ESCO2 (N-acetyltransferase ESCO2), Homo sapiens

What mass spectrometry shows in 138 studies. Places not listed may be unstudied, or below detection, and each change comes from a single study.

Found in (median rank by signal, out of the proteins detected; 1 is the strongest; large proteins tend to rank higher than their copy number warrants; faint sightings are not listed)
- MOLT-4 cells [#2000 of 5600 (2 studies, 1800 to 2300)]
- D283 Med cells [#2700 of 9600 (1 study)]
- RC-K8 cells [#2500 of 7800 (1 study)]
- CD4+ T cells [#2500 of 7700 (1 study)]
- T-ALL cells [#2800 of 7500 (1 study)]
- K029A cells [#2700 of 6600 (1 study)]
- Flp-In T-REx 293 cells [#3200 of 8300 (1 study)]
- NALM-6 cells [#3200 of 8100 (1 study)]
- vertebra bone marrow [#2700 of 5400 (1 study)]
- skull bone marrow [#2400 of 4300 (1 study)]
- THP-1 cells [#2900 of 6000 (4 studies, 2300 to 4100)]
- Flp-In 293 cells [#3600 of 7700 (1 study)]
- skull [#3000 of 5100 (1 study)]
- KM12 cells [#3500 of 6700 (1 study)]
- MEL202 R625G-DEG cells [#3900 of 7900 (1 study)]
- fibroblasts [#3800 of 7600 (1 study)]
- SNU-C5 cells [#4000 of 8000 (1 study)]
- SNU-C5 cells (Homo sapiens with Escherichia coli) [#4300 of 9100 (1 study)]
- U2OS cells [#4100 of 8000 (3 studies, 3400 to 4800)]
- vertebra [#3500 of 5700 (1 study)]
- A375 cells [#4200 of 7900 (2 studies, 2500 to 5800)]
- SK-N-BE(2) cells (Homo sapiens with Human alphaherpesvirus 3) [#3500 of 5600 (1 study)]
- CD8+ CAR-T cells [#3800 of 6400 (1 study)]
- lymphoma cell lines [#4600 of 9100 (1 study)]
- LS174T cells [#3700 of 6000 (1 study)]
- SW480 cells [#4300 of 8000 (2 studies, 3600 to 5100)]
- 22Rv1 cells [#4200 of 7300 (1 study)]
- KBM-7 cells [#4300 of 7500 (1 study)]
- SK-N-BE(2) cells [#3700 of 5600 (1 study)]
- U937 cells [#4200 of 7300 (1 study)]
- iPSC-derived cardiomyocytes [#3800 of 6000 (1 study)]
- HepG2 cells [#4100 of 6700 (2 studies, 3600 to 4500)]
- Jurkat cells [#4400 of 7700 (5 studies, 3200 to 6300)]
- HMC3 cells [#4500 of 8100 (2 studies)]
- A549 cells [#4200 of 6900 (3 studies, 2800 to 4400)]
- MIA PaCa-2 cells [#4500 of 7400 (2 studies, 4200 to 4800)]
- HEK293T cells [#4600 of 7600 (7 studies, 3400 to 6400)]
- MelJuSo cells [#4400 of 6700 (1 study)]
- MDA-MB-468 cells [#5600 of 11000 (1 study)]
- OCI-Ly1 cells [#4800 of 7900 (1 study)]
- MM.1S cells [#4800 of 7600 (2 studies, 4600 to 5000)]
- HAP1 cells [#5100 of 8600 (3 studies, 4800 to 5700)]
- MCF7 cells [#4800 of 7600 (2 studies, 4100 to 5500)]
- HT-29 cells [#4800 of 7500 (1 study)]
- HEK293 cells [#5000 of 8200 (7 studies, 2700 to 5600)]
- HaCaT cells [#4800 of 7500 (2 studies, 4300 to 5400)]
- K562 cells [#5100 of 8200 (4 studies, 4300 to 5600)]
- HCT116 cells [#5400 of 9000 (3 studies, 3900 to 5400)]
- KM12C cells [#4700 of 6800 (1 study)]
- LM2 cells [#4900 of 7400 (1 study)]
- HT-1080 cells [#5300 of 8500 (2 studies, 4600 to 5900)]
- COR-L24 cells [#5300 of 8500 (1 study)]
- SH-SY5Y cells [#5500 of 9400 (1 study)]
- A549 cells (Homo sapiens with Influenza A virus) [#5400 of 8600 (1 study)]
- glioma stem cells [#5400 of 8500 (2 studies, 4500 to 6200)]
- induced pluripotent stem cells [#5100 of 7700 (1 study)]
- BE(2)-C cells [#5000 of 7400 (1 study)]
- cancer cell lines [#5000 of 7300 (1 study)]
- SEM cells [#5400 of 8100 (1 study)]
- A431 cells [#5400 of 7900 (1 study)]
- LS180 cells [#6400 of 11000 (1 study)]
- NCI-H929 cells [#5700 of 8500 (1 study)]
- Merkel cell carcinoma xenograft tumor (Homo sapiens with Mus musculus) [#6400 of 11000 (1 study)]
- KYSE-270 cells [#5600 of 8300 (1 study)]
- 1321N1 cells [#6500 of 11000 (1 study)]
- MV4-11 cells [#5800 of 8400 (2 studies, 5100 to 6400)]
- NCI-H660 cells [#6200 of 9500 (1 study)]
- Huh7 cells [#6700 of 11000 (1 study)]
- SK-MEL-28 cells [#6700 of 11000 (1 study)]
- T-REx-293 cells [#6200 of 8900 (1 study)]

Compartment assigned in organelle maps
- nucleus [U2OS cells, NCI-H1975 cells, NCI-H2009 cells, NCI-H727 cells, Flp-In 293 cells, HEK293 cells]
- high-density nucleosol, including ribosome [HCC827 cells, MCF7 cells, NCI-H322 cells]

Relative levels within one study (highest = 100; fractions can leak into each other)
- MCF7 cells 100, BT-549 cells 88, LCC2 cells 85, HCC1187 cells 71, down to SK-BR-3 cells 53
- SUM149PT cells 100, MCF7 cells 74, CAL-51 cells 73, T47D cells 65, down to MDA-MB-157 cells 43

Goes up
- EBV infection (2 days) vs uninfected — primary B cells isolated from human peripheral blood and cultured — 1.7-fold (n=3)
- EBV infection (4 days) vs uninfected — primary B cells isolated from human peripheral blood and cultured — 12-fold (n=3)
- EBV infection (7 days) vs uninfected — primary B cells isolated from human peripheral blood and cultured — 10-fold (n=3)
- EBV infection (14 days) vs uninfected — primary B cells isolated from human peripheral blood and cultured — 8.9-fold (n=3)
- EBV infection (28 days) vs uninfected — primary B cells isolated from human peripheral blood and cultured — 7.5-fold (n=3)
- covalent PIN1 inhibitor CL71 vs DMSO — cultured human cells — 1.6-fold (n=2)
- covalent PIN1 inhibitor CL74 vs DMSO — cultured human cells — 1.3-fold (n=2)
- late basophilic stage vs proerythroblast/early basophilic stage — FACS-sorted erythroid cells from in vitro differentiation of human CD34+ hematopoietic stem and progenitor cells — 1.7-fold (n=4)
- polychromatophilic stage vs late basophilic stage — FACS-sorted erythroid cells from in vitro differentiation of human CD34+ hematopoietic stem and progenitor cells — 1.7-fold (n=4)
- MLN4924 (2 µM, 24 h) vs DMSO — human HEK293T cells — 2.1-fold (n=3)
- MG132 vs DMSO in complete medium — human HEK293T cells — 1.6-fold (n=4)
- MLN4924 vs DMSO in complete medium — human HEK293T cells — 2.2-fold (n=4)
- MLN4924 vs DMSO in cysteine-free medium — human HEK293T cells — 2-fold (n=4)
- narciclasine (24 h) vs DMSO — human HMC3 microglial cells — 1.8-fold (n=3)
- NCGC-6782 (1 µM, 24 h) vs DMSO — human HT-1080 cells — 1.6-fold (n=4)
- 8 uM Bortezomib (4 h) vs untreated, proliferative cells — human IMR90 lung fibroblasts — 1.8-fold (n=4)
- 8 uM Bortezomib (4 h) vs untreated, senescent cells — human IMR90 lung fibroblasts — 2.8-fold (n=4)
- day 1 vs day 0 of neuronal differentiation — H9 human embryonic stem cells differentiating into induced neurons by NGN2 induction — 1.5-fold (n=2)
- day 2 vs day 0 of neuronal differentiation — H9 human embryonic stem cells differentiating into induced neurons by NGN2 induction — 1.5-fold (n=2)
- day 6 vs day 0 of neuronal differentiation — H9 human embryonic stem cells differentiating into induced neurons by NGN2 induction — 1.4-fold (n=2)
- pitavastatin plus GGPP vs pitavastatin alone, in BRAF-inhibitor resistant cells — human K029A melanoma cells — 1.6-fold (n=3)
- squamous cell carcinoma vs adenocarcinoma — early-stage non-small cell lung cancer tumours — 1.4-fold (n=32)
- large cell carcinoma vs adenocarcinoma — early-stage non-small cell lung cancer tumours — 1.4-fold (n=22)
- large cell neuroendocrine carcinoma vs adenocarcinoma — early-stage non-small cell lung cancer tumours — 2.1-fold (n=10)
- 500 nM brequinar (24 h) vs DMSO — human PaTu-8902 pancreatic cancer cells — 1.6-fold (n=3)
- 5 uM brequinar (24 h) vs DMSO — human PaTu-8902 pancreatic cancer cells — 2-fold (n=3)
- 500 nM brequinar (7 days) vs DMSO — human PaTu-8902 pancreatic cancer cells — 1.5-fold (n=3)
- VZV infection (22 h) vs uninfected — human SK-N-BE2 neuroblastoma cells — 1.7-fold (n=4)
- VZV infection (30 h) vs uninfected — human SK-N-BE2 neuroblastoma cells — 1.9-fold (n=4)
- DON vs untreated — human U1 promonocytic cells latently infected with HIV-1 — 1.3-fold (n=3)
- DON vs untreated — human U937 promonocytic cells — 1.4-fold (n=3)
- DON plus prostratin vs untreated — human U937 promonocytic cells — 1.5-fold (n=3)

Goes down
- vemurafenib (24 h) vs untreated — human A375 melanoma cells — quantified only in untreated (n=3)
- gefitinib (24 h) vs untreated, both with control siRNA — human A431 epidermoid carcinoma cells — 1.3-fold (n=3)
- gefitinib (48 h) vs untreated, both with control siRNA — human A431 epidermoid carcinoma cells — 1.9-fold (n=3)
- influenza A virus infection (18 h) vs mock — human A549 cells — 1.9-fold (n=3)
- SARS-CoV-2 infection (24 h) vs uninfected — human A549-ACE2 cells — 1.5-fold (n=2)
- orthochromatic stage vs polychromatophilic stage — FACS-sorted erythroid cells from in vitro differentiation of human CD34+ hematopoietic stem and progenitor cells — 4.1-fold (n=4)
- 5 µM FRB56 vs untreated — patient-derived GNS166 glioma stem cells cultured as adherent neural stem cell cultures — 3.8-fold (n=4)
- auxin-induced UPF1 depletion (18 h) vs DMSO — human HCT116 cells with auxin-inducible degron-tagged UPF1 — 1.8-fold (n=5)
- auxin-induced UPF1 depletion (24 h) vs DMSO — human HCT116 cells with auxin-inducible degron-tagged UPF1 — 3.8-fold (n=4)
- cycloheximide (100 µg/ml, 24 h) vs DMSO — human HEK293 cells — 1.4-fold (n=3)
- CC-885 (1 µM, 24 h) vs DMSO — human HEK293 cells — 1.4-fold (n=3)
- hypoxia (1% O2, 1 week) vs normoxia (21% O2) — human HEK293 wild-type cells — 2-fold (n=3)
- RSL3 vs vehicle (DMSO) — human HT-1080 fibrosarcoma cells — 1.6-fold (n=3)
- PHD2 and GSTP1 double knockout vs control — human HT29 colorectal cancer cells — 2.9-fold (n=3)
- DMAG-17 (3 days) vs untreated — proliferative early-passage human IMR90 lung fibroblasts — quantified only in untreated (n=3)
- serum starvation (0.01% FBS, 1 day) vs complete medium — proliferative early-passage human IMR90 lung fibroblasts — quantified only in untreated (n=3)
- replicative senescence vs proliferative cells — human IMR90 lung fibroblasts — quantified only in Proliferative (n=4)
- replicative senescence vs proliferative — human IMR90 lung fibroblasts — 2.9-fold (n=4)
- replicative senescence vs proliferative, both treated with 8 uM Bortezomib for 4 h — human IMR90 lung fibroblasts — 1.9-fold (n=4)
- induced hepatocytes vs iPSCs, both control — induced hepatocytes differentiated from human iPSCs in culture vs human induced pluripotent stem cells — quantified only in iPSC control (n=5)
- Ngn2-induced neurons (18 days) vs hiPSCs — human hiPSC-derived Ngn2-induced neurons vs human hiPSCs — 33-fold (n=2)
- day 7 of neuronal induction vs undifferentiated iPSCs — human iPSC-derived cells carrying doxycycline-inducible NGN2, cultured feeder-free — quantified only in iPSC (n=3)
- day 14 of neuronal induction vs undifferentiated iPSCs — human iPSC-derived cells carrying doxycycline-inducible NGN2, cultured feeder-free — quantified only in iPSC (n=3)
- iPSC-derived endothelial cells (day 21) vs undifferentiated iPSCs — human iPSC-derived endothelial cells vs human induced pluripotent stem cells — quantified only in iPSC (n=3)
- day 7 of neuronal differentiation vs undifferentiated iPSCs — human KOLF2.1J iPSCs differentiated into neurons in culture — quantified only in day 0 (n=5)
- day 10 of neuronal differentiation vs undifferentiated iPSCs — human KOLF2.1J iPSCs differentiated into neurons in culture — quantified only in day 0 (n=5)
- day 21 of neuronal differentiation vs undifferentiated iPSCs — human KOLF2.1J iPSCs differentiated into neurons in culture — quantified only in day 0 (n=5)
- pitavastatin (24 h) vs DMSO, in BRAF-inhibitor resistant cells — human K029A melanoma cells — 1.8-fold (n=3)
- chronic BRAF-inhibitor resistant vs parental, both DMSO-treated — human K029A melanoma cells — 1.9-fold (n=3)
- pitavastatin (24 h) vs DMSO, in LacZ-expressing cells — chronically BRAF-inhibitor adapted human K029A melanoma cells — 1.5-fold (n=3)
- CDS2 knockout vs control sgRNA — human K562 leukemia cells — 1.9-fold (n=4)
- talazoparib (50 nM, 48 h) vs DMSO — human MEL202 uveal melanoma cells with SF3B1 R625G mutation — 1.5-fold (n=3)
- palbociclib (24 h) vs DMSO — human MM.1S multiple myeloma cells — 2.7-fold (n=2)
- YKL-06-102 (24 h) vs DMSO — human MM.1S multiple myeloma cells — 2.4-fold (n=2)
- E14 (1 µM, 18 h) vs DMSO — human MM.1S multiple myeloma cells — 2.2-fold (n=4)
- IFN-γ (48 h) vs no IFN-γ, both with negative control siRNA — human NCI-H1944 lung adenocarcinoma cells — 1.5-fold (n=3)
- IFN-γ (48 h) vs no IFN-γ, both with PTP4A1 siRNA — human NCI-H1944 lung adenocarcinoma cells — 2.1-fold (n=3)
- doxycycline-induced CDS2 knockout vs DMSO vehicle — human OMM2.5 uveal melanoma cells expressing Cas9 with a doxycycline-inducible CDS2 sgRNA — 4.8-fold (n=3)
- wheldone (1 µM, 24 h) vs DMSO — human OV231 ovarian cancer cells — 1.6-fold (n=3)
- wheldone (1 µM, 24 h) vs DMSO — human OV81.2 ovarian cancer cells — 2-fold (n=3)
- RMC-7977 (168 h) vs DMSO — human PANC-1 pancreatic cancer cells — 1.9-fold (n=3)
- ZNF217 knockout vs wild type — human RC-K8 lymphoma cell clones — 1.8-fold (n=4)
- differentiation for 10 days vs undifferentiated, wild type — human SH-SY5Y neuroblastoma cells — quantified only in WT undifferentiated (n=3)
- MPP8 knockout vs non-targeting control — human SK-N-BE2 neuroblastoma cells expressing Cas9 — quantified only in NTC control (n=3)
- Semliki Forest virus infection vs mock — human THP-1 cells — 2-fold (n=4)
- temozolomide for 3 days vs untreated — human U251 glioblastoma cells under continuous temozolomide treatment — 2.1-fold (n=5)
- temozolomide for 6 days vs untreated — human U251 glioblastoma cells under continuous temozolomide treatment — 3.5-fold (n=5)

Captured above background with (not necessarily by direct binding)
- full-length RNPS1-UltraID vs NLS-UltraID control — streptavidin pull-downs of biotinylated proteins from human HEK293 Flp-In T-REx cells expressing Myc-UltraID constructs — quantified only in RNPS1 full-length (n=4)
- TurboID-TRIM52 pull-down vs TurboID-EGFP pull-down, both untreated — streptavidin pull-downs of biotinylated proteins from human RKO cells expressing TurboID-TRIM52 vs streptavidin pull-downs of biotinylated proteins from human RKO cells expressing TurboID-EGFP — 2.1-fold (n=3)
- TurboID-TRIM52 pull-down vs TurboID-EGFP pull-down, both with epoxomicin — streptavidin pull-downs of biotinylated proteins from human RKO cells expressing TurboID-TRIM52 vs streptavidin pull-downs of biotinylated proteins from human RKO cells expressing TurboID-EGFP — 4.7-fold (n=3)
- Flag-Tet2CD pull-down vs empty vector pull-down — anti-FLAG pull-downs from human SW620 colon cancer cells — quantified only in SW620 Tet2CD (n=3, technical repeats)
- TurboID-Δ40p53α pull-down vs TurboID alone — streptavidin pull-downs from human U2OS Flp-In T-REx cells expressing TurboID fusions, induced with tetracycline for 24 h — quantified only in Δ40p53α (n=3)

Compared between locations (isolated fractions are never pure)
- skull vs pelvis — Homo sapiens — 1.7-fold higher (n=15)

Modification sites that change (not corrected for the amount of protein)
- S223 phosphorylation (Q56NI9): 30 min anti-IgM stimulation vs unstimulated, both with DMSO solvent — human BL-2 Burkitt lymphoma cells — 2.6-fold higher (n=2)
- S223 phosphorylation (Q56NI9): glucagon vs vehicle — human hepatocellular carcinoma cells, phosphopeptide-enriched — quantified only in glucagon (n=4)
- S223 phosphorylation (Q56NI9): copanlisib (24 h) vs vehicle control (24 h) — human pancreatic ductal adenocarcinoma cells — 2.3-fold lower (n=3)
- S223 phosphorylation (Q56NI9): copanlisib plus subasumstat (24 h) vs vehicle control (24 h) — human pancreatic ductal adenocarcinoma cells — 2.2-fold lower (n=3)
- S223 phosphorylation (Q56NI9): ZNF217 knockout vs wild type — human RC-K8 lymphoma cell clones — 3.2-fold lower (n=4)
- S223 phosphorylation (Q56NI9): additional 10% serum (10 min) vs untreated — human SU-DHL-4 cells — 3.4-fold higher (n=4)
- S244 phosphorylation (Q56NI9): hypoxia and glucose deprivation vs normoxia and glucose-replete — human 5637 bladder cancer cells — 1.8-fold lower (n=3)
- S244 phosphorylation (Q56NI9): orthochromatic stage vs polychromatophilic stage — FACS-sorted erythroid cells from in vitro differentiation of human CD34+ hematopoietic stem and progenitor cells — 2.6-fold lower (n=4)
- S244 phosphorylation (Q56NI9): MRTX1257 (24 h) vs DMSO — human NCI-H358 lung cancer cells — 2.3-fold lower (n=4)
- S244 phosphorylation (Q56NI9): MRTX1257 (24 h) vs DMSO — human MIA PaCa-2 pancreatic cancer cells — 1.6-fold lower (n=4)
- S244 phosphorylation (Q56NI9): copanlisib (24 h) vs vehicle control (24 h) — human pancreatic ductal adenocarcinoma cells — 2.3-fold lower (n=3)
- S244 phosphorylation (Q56NI9): copanlisib plus subasumstat (24 h) vs vehicle control (24 h) — human pancreatic ductal adenocarcinoma cells — 2.6-fold lower (n=3)
- S244 phosphorylation (Q56NI9): USP7 inhibitor (2 h) vs untreated — human retinal pigment epithelial cells — 1.7-fold higher (n=3)
- S244 phosphorylation (Q56NI9): USP7 inhibitor (4 h) vs untreated — human retinal pigment epithelial cells — 2.3-fold higher (n=2)
- S244 phosphorylation (Q56NI9): okadaic acid vs untreated — human retinal pigment epithelial cells — 1.5-fold higher (n=3)
- S244 phosphorylation (Q56NI9): DYRK1A(WT)-SFB overexpression vs parental — human RPE-1 retinal pigment epithelial cells — 3.3-fold lower (n=4)
- S244 phosphorylation (Q56NI9): kinase-dead DYRK1A(K188R)-SFB vs wild-type DYRK1A-SFB overexpression — human RPE-1 retinal pigment epithelial cells — 3.3-fold higher (n=4)
- S29 phosphorylation (Q56NI9): 10% serum (10 min) vs untreated — human BT-474 cells — 1.7-fold lower (n=4)
- S29 phosphorylation (Q56NI9): 10 µM L41 (72 h) vs untreated — human U251 glioblastoma cells — 1.6-fold higher (n=4)
- S312 phosphorylation (Q56NI9): orthochromatic stage vs polychromatophilic stage — FACS-sorted erythroid cells from in vitro differentiation of human CD34+ hematopoietic stem and progenitor cells — 2.1-fold lower (n=4)
- S312 phosphorylation (Q56NI9): vvDD-IL2 vaccinia virus infection vs mock — human PANC-1 pancreatic carcinoma cells — 2.1-fold higher (n=4)
- S512 phosphorylation (Q56NI9): 30 min anti-IgM stimulation vs unstimulated, both with DMSO solvent — human BL-2 Burkitt lymphoma cells — 1.4-fold higher (n=2)
- S512 phosphorylation (Q56NI9): DYRK1B-SFB overexpression (doxycycline, 36 h) vs DYRK1B control line — human RPE1 epithelial cells — 1.9-fold lower (n=2)
- S512 phosphorylation (Q56NI9): DYRK1A(WT)-SFB overexpression vs parental — human RPE-1 retinal pigment epithelial cells — 4.9-fold lower (n=4)
- S512 phosphorylation (Q56NI9): kinase-dead DYRK1A(K188R)-SFB vs wild-type DYRK1A-SFB overexpression — human RPE-1 retinal pigment epithelial cells — 4.2-fold higher (n=4)
- S70 phosphorylation (Q56NI9): 10% serum (10 min) vs untreated — human HaCaT cells — 6.1-fold lower (n=4)
- S75 phosphorylation (Q56NI9): hypoxia and glucose deprivation vs normoxia and glucose-replete — human 5637 bladder cancer cells — 2.7-fold lower (n=3)
- S75 phosphorylation (Q56NI9): SARS-CoV-2 infection (24 h) vs mock — human A549-ACE2 cells — 1.8-fold lower (n=3)
- S75 phosphorylation (Q56NI9): 30 min anti-IgM stimulation vs unstimulated, both with DMSO solvent — human BL-2 Burkitt lymphoma cells — 1.9-fold lower (n=2)
- S75 phosphorylation (Q56NI9): orthochromatic stage vs polychromatophilic stage — FACS-sorted erythroid cells from in vitro differentiation of human CD34+ hematopoietic stem and progenitor cells — 6.1-fold lower (n=4)
- S75 phosphorylation (Q56NI9): MRTX1257 (24 h) vs DMSO — human NCI-H358 lung cancer cells — 2.4-fold lower (n=4)
- S75 phosphorylation (Q56NI9): Salmonella infection (30 min) vs uninfected — human HCT116 cells — 3.2-fold lower (n=3)
- S75 phosphorylation (Q56NI9): Salmonella infection (2 h) vs uninfected — human HCT116 cells — 2.3-fold lower (n=3)
- S75 phosphorylation (Q56NI9): activation for 6 h vs unstimulated — human Jurkat T cells — 2-fold lower (n=3)
- S75 phosphorylation (Q56NI9): activation for 18 h vs unstimulated — human Jurkat T cells — 1.5-fold lower (n=3)
- S75 phosphorylation (Q56NI9): vvDD-IL2 vaccinia virus infection vs mock — human PANC-1 pancreatic carcinoma cells — 2-fold lower (n=4)
- S75 phosphorylation (Q56NI9): copanlisib (24 h) vs vehicle control (24 h) — human pancreatic ductal adenocarcinoma cells — 2.8-fold lower (n=3)
- S75 phosphorylation (Q56NI9): copanlisib plus subasumstat (24 h) vs vehicle control (24 h) — human pancreatic ductal adenocarcinoma cells — 2.5-fold lower (n=3)
- S75 phosphorylation (Q56NI9): LB-100 (4 µM, 12 h) vs untreated — human SW-480 colorectal adenocarcinoma cells — 1.6-fold lower (n=4)
- S75 phosphorylation (Q56NI9): 10 µM L41 (72 h) vs untreated — human U251 glioblastoma cells — 2-fold higher (n=4)
- T356 phosphorylation (Q56NI9): cisplatin for 24 h vs untreated, V5-CT45 cells — human OVCAR5 ovarian cancer cells — 4.8-fold lower (n=4)